Title: actr1 Actin-related protein 1, centractin, Danio rerio

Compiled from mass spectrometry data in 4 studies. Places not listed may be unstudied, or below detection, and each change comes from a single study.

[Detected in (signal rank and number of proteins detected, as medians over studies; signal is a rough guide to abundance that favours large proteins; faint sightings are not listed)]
- eye  no. 320 of 2700 (1 study)
- atrium  no. 790 of 5300 (1 study)
- ventricle  no. 840 of 5000 (1 study)
- larval trunk  no. 1100 of 5700 (1 study)
- larva  no. 860 of 1300 (1 study)